== Serine/threonine-protein phosphatase 2B catalytic subunit beta isoform (Ppp3cb), Rattus norvegicus ==

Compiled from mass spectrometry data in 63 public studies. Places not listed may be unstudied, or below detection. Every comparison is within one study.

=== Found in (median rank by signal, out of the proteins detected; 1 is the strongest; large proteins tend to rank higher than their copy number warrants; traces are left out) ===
* cerebellum molecular layer | rank 340 of 5100 (1 study)
* trigeminal ganglion | rank 380 of 4800 (1 study)
* nucleus accumbens | rank 440 of 5900 (2 studies, 200 to 690)
* cortical neurons | rank 340 of 3300 (2 studies, 250 to 430)
* cerebellar white matter | rank 470 of 4900 (1 study)
* medial amygdala | rank 550 of 4500 (1 study)
* hippocampus | rank 570 of 4200 (10 studies, middle half 470 to 760)
* brain | rank 520 of 3200 (9 studies, middle half 430 to 620)
* visual cortex | rank 400 of 1900 (1 study)
* medial prefrontal cortex | rank 710 of 4500 (1 study)
* neocortex | rank 640 of 3300 (1 study)
* cerebral cortex | rank 710 of 3900 (1 study)
* prostate | rank 1100 of 3900 (1 study)
* spinal cord | rank 1400 of 5500 (4 studies, 350 to 4900)
* frontal cortex | rank 1500 of 5800 (2 studies, 760 to 2300)
* lateral septum | rank 1200 of 3800 (1 study)
* heart | rank 1400 of 4400 (4 studies, 760 to 4500)
* C6 cells | rank 770 of 1300 (1 study)
* astrocytes | rank 1300 of 3700 (1 study)
* skeletal muscle | rank 1300 of 2600 (2 studies, 1000 to 1500)
* muscle | rank 980 of 1400 (1 study)
* heart left ventricle | rank 1600 of 3900 (1 study)
* PC12 cells | rank 1200 of 1900 (1 study)
* NR8383 cells | rank 1700 of 3600 (2 studies, 500 to 2900)
* spinal dorsal horn | rank 1200 of 1700 (1 study)
* lung | rank 2600 of 7600 (2 studies, 2400 to 2900)
* heart ventricle | rank 1400 of 2100 (1 study)
* neurointermediate lobe of pituitary | rank 2900 of 7000 (1 study)
* cardiomyocytes | rank 2400 of 4000 (1 study)
* bone marrow mesenchymal stromal cells | rank 3900 of 7300 (1 study)
* left ventricle | rank 3300 of 5400 (1 study)
* INS-1E cells | rank 4700 of 10000 (1 study)
* right ventricle | rank 3500 of 5300 (1 study)
* right atrium | rank 3800 of 5700 (1 study)
* cultured neuronal cells | rank 4300 of 6300 (1 study)

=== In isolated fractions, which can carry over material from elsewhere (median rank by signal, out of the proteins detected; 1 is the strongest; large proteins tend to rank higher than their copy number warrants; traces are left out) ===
* prefrontal cortex, cytosol | rank 140 of 1200 (1 study)
* cultured neurons, membranes | rank 460 of 2300 (1 study)
* prefrontal cortex, synaptosomes | rank 400 of 1800 (1 study)
* hippocampus, synaptoneurosomes | rank 710 of 3800 (1 study)
* hippocampus, synaptosomes | rank 630 of 2100 (1 study)

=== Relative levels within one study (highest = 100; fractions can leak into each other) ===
* brain 100, skeletal muscle 28, spleen 6
* skeletal muscle 100, lung 42, testis 18, kidney 17
* fractions of INS-1E cells: cytoplasm 100, whole 31, nucleus 7, membranes 5

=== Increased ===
* 3 days of differentiation vs undifferentiated myoblasts — membrane-enriched fraction of rat L6 myoblast cell line differentiated into myotubes — 1.4x (n=3)
* 7-day myotubes vs undifferentiated myoblasts — membrane-enriched fraction of rat L6 myoblast cell line differentiated into myotubes — 1.5x (n=3)

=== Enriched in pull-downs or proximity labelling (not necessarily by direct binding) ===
* Lys63-ubiquitin pull-down vs control pull-down — pull-downs from primary rat cortical neuron cultures — 7.9x (n=3)

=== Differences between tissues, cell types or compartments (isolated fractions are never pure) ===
* brain vs liver — Rattus norvegicus — quantified only in brain (n=3)
* cytoplasm vs total lysate — Rattus norvegicus INS-1E cells — 2.3x higher (n=3)
* membrane fraction vs total lysate — Rattus norvegicus INS-1E cells — 7.3x lower (n=3)
* nucleus vs total lysate — Rattus norvegicus INS-1E cells — 4.6x lower (n=3)
* liver vs brain — Rattus norvegicus — 28x lower (n=8, technical repeats)
* leg muscle vs kidney — Rattus norvegicus — 6.4x higher (n=4)

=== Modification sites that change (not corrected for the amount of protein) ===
* S479 phosphorylation (P20651): aripiprazole vs untreated — differentiated rat L6 myotubes — 2.1x lower (n=4)
* S479 phosphorylation (P20651): thapsigargin vs untreated — differentiated rat L6 myotubes — 3.6x higher (n=4)
* S479 phosphorylation (P20651): hyperosmotic stress vs untreated — differentiated rat L6 myotubes — 2.5x higher (n=3)